**SMU1 WD40 repeat-containing protein SMU1, Sus scrofa [F2Z5D8]**

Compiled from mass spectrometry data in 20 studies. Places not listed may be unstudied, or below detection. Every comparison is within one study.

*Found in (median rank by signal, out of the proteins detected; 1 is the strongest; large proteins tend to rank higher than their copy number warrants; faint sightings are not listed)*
• peripheral blood mononuclear cells — rank 750 of 2800 (1 study)
• granulosa cells — rank 1000 of 3700 (2 studies, 690 to 1400)
• endometrium — rank 1300 of 5100 (1 study)
• airway leukocytes — rank 960 of 2400 (1 study)
• pancreas — rank 1800 of 6500 (2 studies, 1300 to 2200)
• anterior pituitary cells — rank 1800 of 6400 (1 study)
• pancreatic ductal organoids — rank 2000 of 8300 (1 study)
• liver — rank 1800 of 5600 (1 study)
• lung — rank 1600 of 4200 (2 studies, 1300 to 2000)
• lung — rank 2000 of 4600 (1 study)
• stomach fundus — rank 1500 of 2400 (1 study)
• lung upper lobe — rank 1800 of 2900 (1 study)
• lung lower lobe — rank 1900 of 3200 (1 study)
• heart left ventricle — rank 2000 of 3500 (1 study)
• pituitary gland — rank 2700 of 6400 (1 study)
• kidney — rank 2000 of 3300 (1 study)
• right atrium — rank 2600 of 5200 (1 study)
• left atrium — rank 2700 of 5200 (1 study)
• right ventricle — rank 2800 of 5000 (1 study)
• longissimus dorsi muscle — rank 2900 of 5100 (1 study)
• left ventricle — rank 2900 of 5000 (1 study)
• caudate nucleus — rank 3400 of 5100 (1 study)

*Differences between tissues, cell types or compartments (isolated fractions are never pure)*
• jejunum vs proximal colon [gastrointestinal mucus of adult pig]: 1.4× higher (n=3)